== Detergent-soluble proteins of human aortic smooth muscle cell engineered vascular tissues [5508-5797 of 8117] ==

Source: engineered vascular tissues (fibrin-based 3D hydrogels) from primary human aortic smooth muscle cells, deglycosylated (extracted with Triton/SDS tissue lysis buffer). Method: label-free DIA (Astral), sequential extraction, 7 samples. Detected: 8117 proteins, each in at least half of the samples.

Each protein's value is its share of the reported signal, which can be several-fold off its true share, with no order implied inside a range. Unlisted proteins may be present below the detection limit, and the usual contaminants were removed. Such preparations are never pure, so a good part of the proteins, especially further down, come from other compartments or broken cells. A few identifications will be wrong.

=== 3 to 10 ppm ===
gene	accession	protein_name	usual_location
ACD	Q96AP0	Adrenocortical dysplasia protein homolog	nucleus and chromosome
ACE	P12821	Angiotensin-converting enzyme	cell membrane and cytoplasm
ACP5	P13686	Tartrate-resistant acid phosphatase type 5	lysosome
ADAM19	Q9H013	Disintegrin and metalloproteinase domain-containing protein 19	membrane
ADAM23	O75077	Disintegrin and metalloproteinase domain-containing protein 23	cell membrane and secreted
ADAMTS2	O95450	A disintegrin and metalloproteinase with thrombospondin motifs 2	secreted and extracellular space
ADCY6	O43306	Adenylate cyclase type 6	cell membrane and cell projection
AGAP3	Q96P47	Arf-GAP with GTPase, ANK repeat and PH domain-containing protein 3	cytoplasm
AMBRA1	Q9C0C7	Activating molecule in BECN1-regulated autophagy protein 1	endoplasmic reticulum and cytoplasm
ANKIB1	Q9P2G1	Ankyrin repeat and IBR domain-containing protein 1	
ANKRD28	O15084	Serine/threonine-protein phosphatase 6 regulatory ankyrin repeat subunit A	nucleus and nucleoplasm
AP5M1	Q9H0R1	AP-5 complex subunit mu-1	cytoplasm and cytosol
ARHGAP21	Q5T5U3	Rho GTPase-activating protein 21	Golgi and cell junction
ARMH3	Q5T2E6	Armadillo-like helical domain-containing protein 3	Golgi and cytoplasm
B3GALT6	Q96L58	Beta-1,3-galactosyltransferase 6	Golgi
B3GNT9	Q6UX72	UDP-GlcNAc:betaGal beta-1,3-N-acetylglucosaminyltransferase 9	Golgi
B9D2	Q9BPU9	B9 domain-containing protein 2	cytoplasm and cytoskeleton
BAZ1B	Q9UIG0	Tyrosine-protein kinase BAZ1B	nucleus
BIRC2	Q13490	Baculoviral IAP repeat-containing protein 2	cytoplasm and nucleus
BMERB1	Q96MC5	bMERB domain-containing protein 1	
BMP2K	Q9NSY1	BMP-2-inducible protein kinase	nucleus
BMS1	Q14692	Ribosome biogenesis protein BMS1 homolog	nucleus and nucleolus
BOK	Q9UMX3	Bcl-2-related ovarian killer protein	mitochondrion and endoplasmic reticulum
BRD8	Q9H0E9	Bromodomain-containing protein 8	nucleus
BTN3A3	O00478	Butyrophilin subfamily 3 member A3	cell membrane
C19orf47	Q8N9M1	Uncharacterized protein C19orf47	
C2CD2L	O14523	Phospholipid transfer protein C2CD2L	endoplasmic reticulum and cell membrane
C5orf22	Q49AR2	UPF0489 protein C5orf22	
C6orf89	Q6UWU4	Bombesin receptor-activated protein C6orf89	Golgi and midbody
CCDC102A	Q96A19	Coiled-coil domain-containing protein 102A	
CCDC71L	Q8N9Z2	Coiled-coil domain-containing protein 71L	
CCDC88A	Q3V6T2	Girdin	cell membrane and cytoplasm
CCDC91	Q7Z6B0	Coiled-coil domain-containing protein 91	membrane and Golgi
CCM2	Q9BSQ5	Cerebral cavernous malformations 2 protein	cytoplasm
CCNH	P51946	Cyclin-H	nucleus
CDK17	Q00537	Cyclin-dependent kinase 17	
CDK2AP1	O14519	Cyclin-dependent kinase 2-associated protein 1	nucleus and chromosome
CDK6	Q00534	Cyclin-dependent kinase 6	cytoplasm and nucleus
CDKN2C	P42773	Cyclin-dependent kinase 4 inhibitor C	
CEP97	Q8IW35	Centrosomal protein of 97 kDa	cytoplasm and cytoskeleton
CFAP36	Q96G28	Cilia- and flagella-associated protein 36	nucleus and cytoplasm
CHMP1B	Q5E994	Charged multivesicular body protein 1b	cytoplasm and cytosol
CIZ1	Q9ULV3	Cip1-interacting zinc finger protein	nucleus
CLP1	A2VE01	Polyribonucleotide 5'-hydroxyl-kinase Clp1	nucleus
CNOT7	Q3ZC01	CCR4-NOT transcription complex subunit 7	nucleus and cytoplasm
COQ10B	Q9H8M1	Coenzyme Q-binding protein COQ10 homolog B, mitochondrial	mitochondrion
CPNE2	Q96FN4	Copine-2	cytoplasm and nucleus
CPSF4	O95639	Cleavage and polyadenylation specificity factor subunit 4	nucleus
CSGALNACT1	Q8TDX6	Chondroitin sulfate N-acetylgalactosaminyltransferase 1	Golgi
CTU1	Q7Z7A3	Cytoplasmic tRNA 2-thiolation protein 1	cytoplasm
CYFIP2	Q96F07	Cytoplasmic FMR1-interacting protein 2	cytoplasm and nucleus
CYTH1	Q15438	Cytohesin-1	cell membrane and cytoplasm
DAAM1	Q9Y4D1	Disheveled-associated activator of morphogenesis 1	cytoplasm and cytoskeleton
DCAF5	Q96JK2	DDB1- and CUL4-associated factor 5	
DCHS1	Q96JQ0	Protocadherin-16	cell membrane
DDX20	Q9UHI6	Probable ATP-dependent RNA helicase DDX20	cytoplasm and nucleus
DEF8	Q6ZN54	Differentially expressed in FDCP 8 homolog	
DEPDC5	O75140	GATOR1 complex protein DEPDC5	lysosome and cytoplasm
DHX37	Q8IY37	Probable ATP-dependent RNA helicase DHX37	nucleus and nucleolus
DNAJB5	O75953	DnaJ homolog subfamily B member 5	
DNAJC15	Q9Y5T4	DnaJ homolog subfamily C member 15	mitochondrion
DNAJC17	Q9NVM6	DnaJ homolog subfamily C member 17	cytoplasm and nucleus
DNMT1	P26358	DNA (cytosine-5)-methyltransferase 1	nucleus
DNTTIP2	Q5QJE6	Deoxynucleotidyltransferase terminal-interacting protein 2	nucleus and nucleolus
DSG2	Q14126	Desmoglein-2	cell membrane and cell junction
DSTYK	Q6XUX3	Dual serine/threonine and tyrosine protein kinase	cytoplasm and cell membrane
DUS2	Q9NX74	tRNA-dihydrouridine(20) synthase [NAD(P)+]-like	cytoplasm and endoplasmic reticulum
DYM	Q7RTS9	Dymeclin	cytoplasm and Golgi
ECD	O95905	Protein ecdysoneless homolog	cytoplasm and nucleus
EDEM2	Q9BV94	ER degradation-enhancing alpha-mannosidase-like protein 2	endoplasmic reticulum
EMB	Q6PCB8	Embigin	cell membrane and synapse
EP300	Q09472	Histone acetyltransferase p300	cytoplasm and nucleus
ERCC5	P28715	DNA excision repair protein ERCC-5	nucleus and chromosome
EXOC6	Q8TAG9	Exocyst complex component 6	cytoplasm and perinuclear region
EXT1	Q16394	Exostosin-1	Golgi and endoplasmic reticulum
F3	P13726	Tissue factor	membrane and secreted
FAM3A	P98173	Protein FAM3A	secreted
FASTKD2	Q9NYY8	FAST kinase domain-containing protein 2, mitochondrial	mitochondrion
FASTKD5	Q7L8L6	FAST kinase domain-containing protein 5, mitochondrial	mitochondrion
FAT1	Q14517	Protocadherin Fat 1	cell membrane and nucleus
FBXO21	O94952	F-box only protein 21	
FNBP1L	Q5T0N5	Formin-binding protein 1-like	cytoplasm and cytoskeleton
FRMD5	Q7Z6J6	FERM domain-containing protein 5	membrane and cell junction
GABPB1	Q06547	GA-binding protein subunit beta-1	nucleus
GASK1B	Q6UWH4	Golgi-associated kinase 1B	Golgi
GEM	P55040	GTP-binding protein GEM	cell membrane
GEMIN6	Q8WXD5	Gem-associated protein 6	nucleus and nucleoplasm
GEMIN7	Q9H840	Gem-associated protein 7	nucleus and nucleoplasm
GEMIN8	Q9NWZ8	Gem-associated protein 8	nucleus and gem
GET1	O00258	Guided entry of tail-anchored proteins factor 1	endoplasmic reticulum
GPN1	Q9HCN4	GPN-loop GTPase 1	cytoplasm and nucleus
GPR68	Q15743	G-protein coupled receptor 68	cell membrane
GPS2	Q13227	G protein pathway suppressor 2	nucleus and mitochondrion
GSTA4	O15217	Glutathione S-transferase A4	cytoplasm
GTF2H5	Q2T9Z5	General transcription factor IIH subunit 5	nucleus and cytoplasm
GTPBP10	A4D1E9	GTP-binding protein 10	nucleus and nucleolus
HAS2	Q92819	Hyaluronan synthase 2	cell membrane and endoplasmic reticulum
HCFC2	Q9Y5Z7	Host cell factor 2	cytoplasm and nucleus
HIF1AN	Q9NWT6	Hypoxia-inducible factor 1-alpha inhibitor	nucleus and cytoplasm
HLA-E	P13747	HLA class I histocompatibility antigen, alpha chain E	cell membrane and Golgi
HPS3	Q969F9	BLOC-2 complex member HPS3	cytoplasm and cytosol
HPS5	Q9UPZ3	BLOC-2 complex member HPS5	cytoplasm and cytosol
IFT20	Q8IY31	Intraflagellar transport protein 20 homolog	Golgi and cytoplasm
IFT74	Q96LB3	Intraflagellar transport protein 74 homolog	cell projection and cilium
IFT88	Q13099	Intraflagellar transport protein 88 homolog	cytoplasm and cytoskeleton
IL17RA	Q96F46	Interleukin-17 receptor A	cell membrane and secreted
IL1RAP	Q9NPH3	Interleukin-1 receptor accessory protein	cell membrane and secreted
IMP4	Q96G21	U3 small nucleolar ribonucleoprotein protein IMP4	nucleus and nucleolus
INTS9	Q9NV88	Integrator complex subunit 9	nucleus and cytoplasm
ITFG2	Q969R8	KICSTOR complex protein ITFG2	lysosome
ITM2C	Q9NQX7	Integral membrane protein 2C	lysosome and cell membrane
JAG1	P78504	Protein jagged-1	membrane and cell membrane
JCAD	Q9P266	Junctional cadherin 5-associated protein	cell junction and adherens junction
KCTD16	Q68DU8	BTB/POZ domain-containing protein KCTD16	presynaptic cell membrane and postsynaptic cell membrane
KDM2A	Q9Y2K7	Lysine-specific demethylase 2A	nucleus and nucleoplasm
KDM4B	O94953	Lysine-specific demethylase 4B	nucleus
KIAA1191	Q96A73	Putative monooxygenase p33MONOX	cytoplasm
KIF3A	Q9Y496	Kinesin-like protein KIF3A	cytoplasm and cytoskeleton
LACC1	Q8IV20	Purine nucleoside phosphorylase LACC1	cytoplasm and nucleus
LEO1	Q8WVC0	RNA polymerase-associated protein LEO1	nucleus
LRRC8C	A5PK13	Volume-regulated anion channel subunit LRRC8C	cell membrane and endoplasmic reticulum
LRRC8E	Q6NSJ5	Volume-regulated anion channel subunit LRRC8E	cell membrane and endoplasmic reticulum
LTBP4	Q8N2S1	Latent-transforming growth factor beta-binding protein 4	secreted and extracellular space
LYSMD1	Q96S90	LysM and putative peptidoglycan-binding domain-containing protein 1	
LYSMD3	Q7Z3D4	LysM and putative peptidoglycan-binding domain-containing protein 3	cell membrane and Golgi
LZTR1	Q8N653	Leucine-zipper-like transcriptional regulator 1	endomembrane system and recycling endosome
MAFF	Q9ULX9	Transcription factor MafF	nucleus
MAGED1	Q9Y5V3	Melanoma-associated antigen D1	cytoplasm and cell membrane
MAN2A2	P49641	Alpha-mannosidase 2x	Golgi
MAP4K3	Q8IVH8	Mitogen-activated protein kinase kinase kinase kinase 3	
MEAF6	Q9HAF1	Chromatin modification-related protein MEAF6	nucleus and nucleolus
MED15	Q96RN5	Mediator of RNA polymerase II transcription subunit 15	cytoplasm and nucleus
MED24	O75448	Mediator of RNA polymerase II transcription subunit 24	nucleus
MEGF9	Q9H1U4	Multiple epidermal growth factor-like domains protein 9	membrane
MELTF	P08582	Melanotransferrin	cell membrane
METTL15	A6NJ78	12S rRNA N(4)-cytidine methyltransferase METTL15	mitochondrion
MFSD5	Q6N075	Molybdate-anion transporter	cell membrane
MGMT	P16455	Methylated-DNA--protein-cysteine methyltransferase	nucleus
MILR1	Q7Z6M3	Allergin-1	cell membrane
MINDY1	Q8N5J2	Ubiquitin carboxyl-terminal hydrolase MINDY-1	
MRPL40	Q9NQ50	Large ribosomal subunit protein mL40	mitochondrion
MRPS18A	Q9NVS2	Large ribosomal subunit protein mL66	mitochondrion
MSH3	P20585	DNA mismatch repair protein Msh3	
MT-ND1	P03886	NADH-ubiquinone oxidoreductase chain 1	mitochondrion
MTHFSD	Q2M296	Methenyltetrahydrofolate synthase domain-containing protein	
MTRES1	Q9P0P8	Mitochondrial transcription rescue factor 1	mitochondrion
MZT1	Q08AG7	Mitotic-spindle organizing protein 1	cytoplasm and cytoskeleton
NAA16	Q6N069	N-alpha-acetyltransferase 16, NatA auxiliary subunit	
NAP1L5	Q1RMM5	Nucleosome assembly protein 1-like 5	nucleus
NAT10	Q9H0A0	RNA cytidine acetyltransferase	nucleus and nucleolus
NECAP1	Q8NC96	Adaptin ear-binding coat-associated protein 1	cytoplasmic vesicle and clathrin-coated vesicle membrane
NEMP1	O14524	Nuclear envelope integral membrane protein 1	nucleus
NOP14	P78316	Nucleolar protein 14	nucleus and nucleolus
NOSIP	Q9Y314	Nitric oxide synthase-interacting protein	cytoplasm and nucleus
NR2C2	P49116	Nuclear receptor subfamily 2 group C member 2	nucleus
NSRP1	Q9H0G5	Nuclear speckle splicing regulatory protein 1	nucleus
NUDT8	Q8WV74	Mitochondrial coenzyme A diphosphatase NUDT8	mitochondrion
NUS1	Q96E22	Dehydrodolichyl diphosphate synthase complex subunit NUS1	endoplasmic reticulum
OGFOD1	Q8N543	Prolyl 3-hydroxylase OGFOD1	cytoplasm and nucleus
OPHN1	O60890	Oligophrenin-1	postsynapse and presynapse
ORMDL3	Q0VD15	ORM1-like protein 3	endoplasmic reticulum
OTUD7B	Q6GQQ9	OTU domain-containing protein 7B	cytoplasm and nucleus
OXNAD1	Q96HP4	Oxidoreductase NAD-binding domain-containing protein 1	
PANK2	Q9BZ23	Pantothenate kinase 2, mitochondrial	mitochondrion and nucleus
PCDHGA12	O60330	Protocadherin gamma-A12	cell membrane
PCDHGA5	Q9Y5G8	Protocadherin gamma-A5	cell membrane
PCDHGB5	Q9Y5G0	Protocadherin gamma-B5	cell membrane
PCDHGC3	Q9UN70	Protocadherin gamma-C3	cell membrane
PDCD2L	Q9BRP1	Programmed cell death protein 2-like	
PGS1	Q32NB8	CDP-diacylglycerol--glycerol-3-phosphate 3-phosphatidyltransferase, mitochondrial	mitochondrion
PHETA2	Q6ICB4	Sesquipedalian-2	early endosome and recycling endosome
PHF10	Q2T9V9	PHD finger protein 10	nucleus
PHKA1	P46020	Phosphorylase b kinase regulatory subunit alpha, skeletal muscle isoform	cell membrane
PHKB	Q93100	Phosphorylase b kinase regulatory subunit beta	cell membrane
PHLDA2	Q53GA4	Pleckstrin homology-like domain family A member 2	cytoplasm and membrane
PHRF1	Q9P1Y6	PHD and RING finger domain-containing protein 1	
PLCD3	Q8N3E9	1-phosphatidylinositol 4,5-bisphosphate phosphodiesterase delta-3	membrane and cytoplasm
PLCL1	Q15111	Inactive phospholipase C-like protein 1	cytoplasm
PLEKHB2	Q96CS7	Pleckstrin homology domain-containing family B member 2	recycling endosome membrane
PLXNA3	P51805	Plexin-A3	cell membrane
PLXNB1	O43157	Plexin-B1	cell membrane and secreted
PNO1	Q9NRX1	RNA-binding protein PNO1	nucleus and nucleolus
POLG2	Q9UHN1	DNA polymerase subunit gamma-2	mitochondrion
POLR2L	P62875	DNA-directed RNA polymerases I, II, and III subunit RPABC5	nucleus and nucleolus
POLR3B	Q9NW08	DNA-directed RNA polymerase III subunit RPC2	nucleus and cytoplasm
POLR3C	Q9BUI4	DNA-directed RNA polymerase III subunit RPC3	nucleus
POMGNT2	Q8NAT1	Protein O-linked-mannose beta-1,4-N-acetylglucosaminyltransferase 2	endoplasmic reticulum
POMP	Q9Y244	Proteasome maturation protein	cytoplasm and cytosol
POMT1	Q9Y6A1	Protein O-mannosyl-transferase 1	endoplasmic reticulum
POP7	O75817	Ribonuclease P protein subunit p20	nucleus and nucleolus
PPP2R5A	Q15172	Serine/threonine-protein phosphatase 2A 56 kDa regulatory subunit alpha isoform	cytoplasm and nucleus
PRCC	Q92733	Proline-rich protein PRCC	nucleus
PRKD2	Q9BZL6	Serine/threonine-protein kinase D2	cytoplasm and cell membrane
PRPF39	Q86UA1	Pre-mRNA-processing factor 39	nucleus
PRUNE1	Q86TP1	Exopolyphosphatase PRUNE1	cytoplasm and nucleus
PRXL2B	Q8TBF2	Prostamide/prostaglandin F synthase	cytoplasm and cytosol
PSTPIP2	Q9H939	Proline-serine-threonine phosphatase-interacting protein 2	cytoplasm and membrane
PTGR3	Q8N4Q0	Prostaglandin reductase 3	peroxisome
PXDC1	Q5TGL8	PX domain-containing protein 1	
PYROXD2	Q8N2H3	Pyridine nucleotide-disulfide oxidoreductase domain-containing protein 2	mitochondrion
R3HCC1	Q9Y3T6	R3H and coiled-coil domain-containing protein 1	
RAB43	Q86YS6	Ras-related protein Rab-43	cytoplasmic vesicle and phagosome
RAPGEF1	Q13905	Rap guanine nucleotide exchange factor 1	early endosome
RAPGEF2	Q9Y4G8	Rap guanine nucleotide exchange factor 2	cytoplasm and perinuclear region
RBM15B	Q8NDT2	Putative RNA-binding protein 15B	nucleus and nucleoplasm
RBM28	Q9NW13	RNA-binding protein 28	nucleus and nucleolus
RBM7	Q9Y580	RNA-binding protein 7	nucleus and nucleoplasm
RCAN1	P53805	Calcipressin-1	
RCCD1	A6NED2	RCC1 domain-containing protein 1	chromosome
RCOR1	Q9UKL0	REST corepressor 1	nucleus
RFFL	Q8WZ73	E3 ubiquitin-protein ligase rififylin	cytoplasm and cytosol
RHBDD3	Q9Y3P4	Rhomboid domain-containing protein 3	membrane
RIT1	Q92963	GTP-binding protein Rit1	cell membrane
RNASEH2A	O75792	Ribonuclease H2 subunit A	nucleus
RNASEH2B	Q5TBB1	Ribonuclease H2 subunit B	nucleus
RNF11	Q08DI6	RING finger protein 11	early endosome and recycling endosome
RNF220	Q08DV5	E3 ubiquitin-protein ligase RNF220	cytoplasm
RPAIN	Q86UA6	RPA-interacting protein	cytoplasm and nucleus
RPF2	Q9H7B2	Ribosome production factor 2 homolog	nucleus and nucleolus
RPP21	Q9H633	Ribonuclease P protein subunit p21	nucleus and nucleolus
RSRC2	Q7L4I2	Arginine/serine-rich coiled-coil protein 2	
RTF2	Q9BY42	Replication termination factor 2	chromosome
RUNX2	Q13950	Runt-related transcription factor 2	nucleus and cytoplasm
S100A3	P33764	Protein S100-A3	cytoplasm
SAP30L	Q9HAJ7	Histone deacetylase complex subunit SAP30L	nucleus and nucleolus
SBF2	Q86WG5	Myotubularin-related protein 13	cytoplasm and perinuclear region
SCAF1	Q9H7N4	Splicing factor, arginine/serine-rich 19	nucleus
SDHD	O14521	Succinate dehydrogenase [ubiquinone] cytochrome b small subunit, mitochondrial	mitochondrion
SETD2	Q9BYW2	Histone-lysine N-methyltransferase SETD2	nucleus and chromosome
SFT2D3	Q587I9	Vesicle transport protein SFT2C	membrane
SH2B1	Q9NRF2	SH2B adapter protein 1	cytoplasm and membrane
SHARPIN	Q9H0F6	Sharpin	cytoplasm and cytosol
SIRT5	Q9NXA8	NAD-dependent protein deacylase sirtuin-5, mitochondrial	mitochondrion and cytoplasm
SLC12A6	Q9UHW9	Solute carrier family 12 member 6	cell membrane and basolateral cell membrane
SLC1A1	P43005	Excitatory amino acid transporter 3	cell membrane and apical cell membrane
SLC25A19	Q9HC21	Mitochondrial thiamine pyrophosphate carrier	mitochondrion
SLC25A25	Q6KCM7	Mitochondrial adenyl nucleotide antiporter SLC25A25	mitochondrion
SLC25A51	Q9H1U9	Mitochondrial nicotinamide adenine dinucleotide transporter SLC25A51	mitochondrion
SLC33A1	O00400	Acetyl-coenzyme A transporter 1	endoplasmic reticulum
SMAD2	Q15796	Mothers against decapentaplegic homolog 2	cytoplasm and nucleus
SMTN	P53814	Smoothelin	cytoplasm and cytoskeleton
SMUG1	Q53HV7	Single-strand selective monofunctional uracil DNA glycosylase	nucleus
SNX19	Q92543	Sorting nexin-19	early endosome membrane and cytoplasmic vesicle membrane
SPAST	Q9UBP0	Spastin	membrane and endoplasmic reticulum
STARD10	Q9Y365	START domain-containing protein 10	cell projection and cilium
STEEP1	Q9H5V9	STING ER exit protein	cytoplasm and endoplasmic reticulum
STK4	Q13043	Serine/threonine-protein kinase 4	cytoplasm and nucleus
STXBP4	Q6ZWJ1	Syntaxin-binding protein 4	cytoplasm
SUFU	Q9UMX1	Suppressor of fused homolog	cytoplasm and nucleus
SUGCT	Q9HAC7	Succinyl-CoA:glutarate CoA-transferase	mitochondrion
SUSD5	O60279	Sushi domain-containing protein 5	membrane
TBC1D8	O95759	TBC1 domain family member 8	
TEAD1	P28347	Transcriptional enhancer factor TEF-1	nucleus
TFE3	P19532	Transcription factor E3	cytoplasm and cytosol
THOC2	Q8NI27	THO complex subunit 2	nucleus and cytoplasm
TMCO3	Q6UWJ1	Transmembrane and coiled-coil domain-containing protein 3	membrane
TMEM135	Q86UB9	Transmembrane protein 135	mitochondrion and peroxisome
TMEM184B	A2VDL9	Transmembrane protein 184B	membrane
TMEM97	Q5BJF2	Sigma intracellular receptor 2	rough endoplasmic reticulum membrane and nucleus
TNRC6B	Q9UPQ9	Trinucleotide repeat-containing gene 6B protein	cytoplasm and p-body
TOM1L1	O75674	TOM1-like protein 1	Golgi and endosome membrane
TOMM40L	A6QR22	Mitochondrial import receptor subunit TOM40B	mitochondrion
TOP3B	O95985	DNA topoisomerase 3-beta-1	
TP53BP2	Q13625	Apoptosis-stimulating of p53 protein 2	cytoplasm and perinuclear region
TRAFD1	O14545	TRAF-type zinc finger domain-containing protein 1	
TRPS1	Q9UHF7	Zinc finger transcription factor Trps1	nucleus
TSEN15	Q8WW01	tRNA-splicing endonuclease subunit Sen15	nucleus and nucleolus
TSPYL1	Q9H0U9	Testis-specific Y-encoded-like protein 1	nucleus and nucleolus
TTC21B	Q7Z4L5	Tetratricopeptide repeat protein 21B	cytoplasm and cytoskeleton
TTC4	O95801	Tetratricopeptide repeat protein 4	nucleus and nucleoplasm
TTC5	Q8N0Z6	Tetratricopeptide repeat protein 5	nucleus and cytoplasm
TXNIP	Q9H3M7	Thioredoxin-interacting protein	cytoplasm and nucleus
UBR7	Q8N806	Putative E3 ubiquitin-protein ligase UBR7	
UNC119	Q13432	Protein unc-119 homolog A	cytoplasm and cytoskeleton
UNC5B	Q8IZJ1	Netrin receptor UNC5B	cell membrane and membrane raft
USP32	Q8NFA0	Ubiquitin carboxyl-terminal hydrolase 32	Golgi
UTP18	Q9Y5J1	U3 small nucleolar RNA-associated protein 18 homolog	nucleus and nucleolus
UTP4	Q969X6	U3 small nucleolar RNA-associated protein 4 homolog	nucleus and nucleolus
UXT	Q9UBK9	Protein UXT	cytoplasm and nucleus
VPS50	Q96JG6	Syndetin	recycling endosome and membrane
VRK1	Q99986	Serine/threonine-protein kinase VRK1	nucleus and cytoplasm
WAPL	Q7Z5K2	Wings apart-like protein homolog	nucleus and chromosome
WDR3	Q9UNX4	WD repeat-containing protein 3	nucleus and nucleolus
WDR41	Q9HAD4	WD repeat-containing protein 41	cytoplasm
XPNPEP3	Q9NQH7	Xaa-Pro aminopeptidase 3	mitochondrion and cytoplasm
YBEY	P58557	Endoribonuclease YbeY	nucleus
ZDHHC13	Q8IUH4	Palmitoyltransferase ZDHHC13	Golgi and cytoplasmic vesicle membrane
ZNF451	Q9Y4E5	E3 SUMO-protein ligase ZNF451	nucleus and pml body
ZNF503	Q96F45	Zinc finger protein 503	nucleus
ZNG1B/ZNG1A	Q8IUF1	Zinc-regulated GTPase metalloprotein activator 1B	nucleus